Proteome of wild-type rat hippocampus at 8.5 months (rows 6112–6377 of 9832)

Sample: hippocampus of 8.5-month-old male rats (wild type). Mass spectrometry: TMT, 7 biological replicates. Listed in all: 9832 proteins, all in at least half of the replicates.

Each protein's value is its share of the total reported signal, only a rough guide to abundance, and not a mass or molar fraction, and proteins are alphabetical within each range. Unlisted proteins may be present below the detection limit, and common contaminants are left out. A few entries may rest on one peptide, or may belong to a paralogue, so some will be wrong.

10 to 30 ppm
Adcy6 (Adenylate cyclase type 6); Arhgef10l (Rho guanine nucleotide exchange factor 10-like protein); Bgn (Biglycan); Bnip2 (BCL2 interacting protein 2); Bod1 (Biorientation of chromosomes in cell division protein 1); Brd2 (Bromodomain-containing protein 2); Caskin2 (Caskin-2); Cdk15 (Cyclin-dependent kinase 15); Cep290 (Centrosomal protein 290); Chst1 (Carbohydrate sulfotransferase 1); Cnn2 (Calponin); Cox18 (Cytochrome c oxidase assembly factor COX18); Dennd6a (DENN domain containing 6A); Elp5 (Elongator complex protein 5); Entpd6 (Ectonucleoside triphosphate diphosphohydrolase 6); Exosc7 (Ribosomal RNA-processing protein 42); Fras1 (Fraser extracellular matrix complex subunit 1); Hdac3 (Histone deacetylase 3); Kif7 (Kinesin family member 7).
Mmd2 (Monocyte to macrophage differentiation-associated 2); Mrpl51 (Large ribosomal subunit protein mL51); Mzt1; Nipbl (Nipped-B protein); Nol9; Nsg2 (Neuronal vesicle trafficking-associated protein 2); Orai1 (Calcium release-activated calcium channel protein 1); Pafah2 (Platelet-activating factor acetylhydrolase 2, cytoplasmic); Pde5a (cGMP-specific 3',5'-cyclic phosphodiesterase); Pes1 (Pescadillo homolog); Ptcd2 (Pentatricopeptide repeat-containing protein 2, mitochondrial); Pwp1 (PWP1 homolog, endonuclein); Ralgps2 (Ral GEF with PH domain and SH3 binding motif 2); Rfesd (Rieske domain-containing protein); Rhbdd2 (Rhomboid domain containing 2); Stk11ip (Serine/threonine-protein kinase 11-interacting protein); Swi5 (DNA repair protein SWI5 homolog); Tlcd4 (TLC domain containing 4); Tpm2 (Tropomyosin beta chain).
Trim5 (Tripartite motif-containing 5); Tspan14 (Tetraspanin); Zdhhc3 (Palmitoyltransferase ZDHHC3); Zfand6 (AN1-type zinc finger protein 6); Zfp428 (Zinc finger protein 428); Zfp57 (Zinc finger protein 57).

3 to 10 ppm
Abca5 (Cholesterol transporter ABCA5); Abi3 (ABI gene family member 3); Abtb3 (Ankyrin repeat- and BTB/POZ domain-containing protein 3); Actn3 (Actinin alpha 3); Adgra1 (Adhesion G protein-coupled receptor A1); Afg3l1 (AFG3 (ATPase family gene 3)-like 1); Afmid (Kynurenine formamidase); Ajap1 (Adherens junctions associated protein 1).
Ankrd34b (Ankyrin repeat domain 34B); Ankrd44 (Ankyrin repeat domain 44); Asb1 (Ankyrin repeat and SOCS box protein 1); Aven; B630019K06Rik; Bcl2l2 (Bcl-2-like protein 2); Bloc1s4 (Biogenesis of lysosomal organelles complex 1 subunit 4); Bptf (Bromodomain PHD finger transcription factor).
Brca2 (Breast cancer type 2 susceptibility protein homolog); Brix1; C1qa (Complement C1q subcomponent subunit A); C2h1orf52 (Similar to human chromosome 1 open reading frame 52); C3h20orf96 (Similar to human chromosome 20 open reading frame 96); C9h2orf72 (Similar to human chromosome 2 open reading frame 72); Cabp1 (Calcium-binding protein 1); Cacna1i (Voltage-dependent T-type calcium channel subunit alpha-1I).
Card14 (Caspase recruitment domain family, member 14); Ccdc12 (Coiled-coil domain containing 12); Ccdc149 (Coiled-coil domain containing 149); Cd180 (CD180 molecule); Cd55; Cdc42se2 (CDC42 small effector protein 2); Cdk12 (Cyclin-dependent kinase 12); Cep250 (Centrosomal protein 250).
Cldn12 (Claudin-12); Cmc4 (C-X9-C motif containing 4); Cst5; Ctdsp1 (protein-serine/threonine phosphatase); Ctu1 (Cytoplasmic tRNA 2-thiolation protein 1); Cwc27 (Spliceosome-associated protein CWC27 homolog); Cyb5d2 (Neuferricin); Dcp2 (Decapping mRNA 2).
Dhx38 (RNA helicase); Dlg5 (Disks large homolog 5); Dnajc30; Doc2b (Double C2-like domain-containing protein beta); Dok4 (Docking protein 4); Dph5 (diphthine methyl ester synthase); Dtymk (dTMP kinase); Ecd (Ecdysoneless cell cycle regulator).
Ece2 (endothelin-converting enzyme 1); Echdc2 (Enoyl CoA hydratase domain containing 2); Entpd3; Epb42; Ercc4 (DNA repair endonuclease XPF); Esrp2 (Epithelial splicing regulatory protein 2); Exosc3 (Ribosomal RNA-processing protein 40); Extl3.
Fam8a1 (Family with sequence similarity 8, member A1); Fbxw9 (F-box/WD repeat-containing protein 9); Fem1b (Protein fem-1 homolog B); Foxg1 (Forkhead box protein G1); Fundc1 (FUN14 domain-containing protein 1); Fzd2 (Frizzled-2); Gabbr2 (Gamma-aminobutyric acid type B receptor subunit 2); Gcc1 (GRIP and coiled-coil domain-containing protein 1).
Ghdc (GH3 domain containing); Git2 (ARF GTPase-activating protein GIT2); Gkap1 (G kinase-anchoring protein 1); Gng11 (Guanine nucleotide-binding protein G(I)/G(S)/G(O) subunit gamma-11); Gpkow (G-patch domain and KOW motifs-containing protein); Gpnmb (Transmembrane glycoprotein NMB); Gpr176 (Probable G-protein coupled receptor 176); Gprin2 (G protein regulated inducer of neurite outgrowth 2).
Gtf3c1 (General transcription factor 3C polypeptide 1); Gtpbp3 (5-taurinomethyluridine-[tRNA] synthase subunit GTPB3, mitochondrial); Hacd2 (Very-long-chain (3R)-3-hydroxyacyl-CoA dehydratase); Hrh1 (Histamine H1 receptor); Ifit3 (Interferon-induced protein with tetratricopeptide repeats 3); Ift25 (Intraflagellar transport 25); Igfn1 (Immunoglobulin-like and fibronectin type III domain-containing protein 1); Igtp.
Ikbkg (NF-kappa-B essential modulator); Ireb2 (Iron-responsive element-binding protein 2); Isg15 (Ubiquitin-like protein ISG15); Jagn1 (Protein jagunal homolog 1); Kat8 (Histone acetyltransferase KAT8); Kcnip3 (Calsenilin); Kctd21 (Potassium channel tetramerization domain containing 21); Keap1 (Kelch-like ECH-associated protein 1).
Khk (Ketohexokinase); Kifc1 (Kinesin-like protein KIFC1); Kng1 (Kininogen-1); Lipa (Lysosomal acid lipase/cholesteryl ester hydrolase); Lipt1 (Lipoyl amidotransferase LIPT1, mitochondrial); LOC100174910; LOC102553010; LOC257650.
Lpcat2 (Lysophosphatidylcholine acyltransferase 2); Lrch1 (Lrch1 protein); Lrfn5 (Leucine-rich repeat and fibronectin type-III domain-containing protein 5); Lrrc20 (Leucine rich repeat containing 20); Lrrc58 (Leucine rich repeat containing 58); Luzp2 (Leucine zipper protein 2); Maco1 (Macoilin); Magt1 (Dolichyl-diphosphooligosaccharide--protein glycosyltransferase subunit MAGT1).
Manbal (Mannosidase beta like); Mrc1 (Macrophage mannose receptor 1); Mrpl23 (Large ribosomal subunit protein uL23m); Mul1 (Mitochondrial ubiquitin ligase activator of NFKB 1); Nat9; Nectin2; Nek3 (Serine/threonine-protein kinase Nek3); Nhlrc3 (NHL repeat containing 3).
Nmrk1 (Nicotinamide riboside kinase 1); Notch1 (Neurogenic locus notch homolog protein 1); Nqo2 (Ribosyldihydronicotinamide dehydrogenase [quinone]); Nr3c2 (Mineralocorticoid receptor); Nrcam; Nsrp1 (Nuclear speckle splicing regulatory protein 1); Nup188 (Nucleoporin NUP188); Nxph1 (Neurexophilin).
Orc3 (Origin recognition complex subunit 3); Pak6 (non-specific serine/threonine protein kinase); Pard6b (Par-6 family cell polarity regulator beta); Parg (poly(ADP-ribose) glycohydrolase); Pde8b (Phosphodiesterase); Pianp; Pip5k1b (Phosphatidylinositol 4-phosphate 5-kinase type-1 beta); Pjvk (Pejvakin).
Polr2f (DNA-directed RNA polymerases I, II, and III subunit RPABC2); Polr2m (DNA-directed RNA polymerase II subunit GRINL1A); Polr3c (DNA-directed RNA polymerase III subunit RPC3); Ppp1r14b (Protein phosphatase 1 regulatory subunit 14B); Prdm1 (PR domain zinc finger protein 1); Prdx4 (Peroxiredoxin-4); Prkab1 (5'-AMP-activated protein kinase subunit beta-1); Prmt7 (Protein arginine N-methyltransferase 7).
Prss22 (Serine protease 22); Ptp4a1 (Protein tyrosine phosphatase type IVA 1); Ptpn2 (Tyrosine-protein phosphatase non-receptor type 2); Ptpru (protein-tyrosine-phosphatase); Rab40c (small monomeric GTPase); Ralgps1 (Ras-specific guanine nucleotide-releasing factor RalGPS1); Rapgef5 (Rap guanine nucleotide exchange factor 5); Rassf2 (Ras association domain family member 2).
rCG_54231 (Ash-psi); Recql (ATP-dependent DNA helicase Q1); Rfc1 (Replication factor C subunit 1); RGD1309362 (Interferon-gamma-inducible GTPase Ifgga1 protein); Rgs8 (Regulator of G-protein signaling 8); Rhoc (Ras homolog gene family, member C); Rimoc1 (RAB7A interacting MON1-CCZ1 complex subunit 1); Riox2 (Ribosomal oxygenase 2).
Ripor2 (Rho family-interacting cell polarization regulator 2); Rnf146 (E3 ubiquitin-protein ligase RNF146); Rpa3 (Replication protein A3); Rpp30 (Ribonuclease P/MRP subunit p30); Rragd (Ras-related GTP-binding protein); Rsrc2 (Arginine/serine-rich coiled-coil protein 2); S100a8 (Protein S100-A8); Scap (Sterol regulatory element-binding protein cleavage-activating protein).
Sde2 (Replication stress response regulator SDE2); Sec61a2 (SEC61 translocon subunit alpha 2); Secisbp2l (SECIS binding protein 2-like); Selenop (Selenoprotein P); Sergef (Secretion regulating guanine nucleotide exchange factor); Serpina6 (Corticosteroid-binding globulin); Serpinb9d (Serine (or cysteine) peptidase inhibitor, clade B, member 9d); Sil1 (Nucleotide exchange factor SIL1).
Slc29a2 (Equilibrative nucleoside transporter 2); Slc39a14 (Metal cation symporter ZIP14); Slc6a15 (Sodium-dependent neutral amino acid transporter B(0)AT2); Smad3 (Mothers against decapentaplegic homolog 3); Smg7 (Nonsense-mediated mRNA decay factor); Smim12 (Small integral membrane protein 12); Snx11; Spata13 (Spermatogenesis associated 13).
Spata33; Spcs1 (Signal peptidase complex subunit 1); Spns1 (Protein spinster homolog 1); Sstr2 (Somatostatin receptor type 2); Ssx2ip (Afadin- and alpha-actinin-binding protein); Stx3 (Syntaxin-3); Syk (Tyrosine-protein kinase); Sytl4 (Synaptotagmin-like protein 4).
Taar5 (Trace amine-associated receptor 5); Taf9b (TATA-box binding protein associated factor 9b); Tapbp (TAP binding protein); Tbc1d19; Tbpl1 (TATA box-binding protein-like 1); Terf2ip (Telomeric repeat-binding factor 2-interacting protein 1); Thra (Thyroid hormone receptor alpha); Tlnrd1 (Talin rod domain-containing protein 1).
Tmem135 (Transmembrane protein 135); Tmem160; Tmem209 (Transmembrane protein 209); Tmem231; Tmem9; Tmprss11bnl (Transmembrane protease serine 11B-like protein); Trabd (TraB domain containing); Trim27 (RING-type E3 ubiquitin transferase).
Trim35 (Tripartite motif-containing 35); Tspan15; Tspan3 (Tetraspanin); Ttbk2 (Tau tubulin kinase 2); Ttc27 (Tetratricopeptide repeat protein 27); Ttc9c (Tetratricopeptide repeat protein 9C); Tut7 (RNA uridylyltransferase); Ube2b (Ubiquitin-conjugating enzyme E2 B).
Uevld (UEV and lactate/malate dehyrogenase domains); Ulk3 (Serine/threonine-protein kinase ULK3); Unc119 (Protein unc-119 homolog A); Unc80 (Unc-80 homolog, NALCN channel complex subunit); Uri1 (Protein NNX3); Usp1 (Ubiquitin carboxyl-terminal hydrolase 1); Vhl (von Hippel-Lindau disease tumor suppressor); Vip (Vip protein).
Vrk1 (Serine/threonine-protein kinase VRK1); Vxn (Vexin); Wwp2; Xdh (Xanthine dehydrogenase/oxidase); Xxylt1 (Xyloside xylosyltransferase 1); Zdhhc9 (Palmitoyltransferase).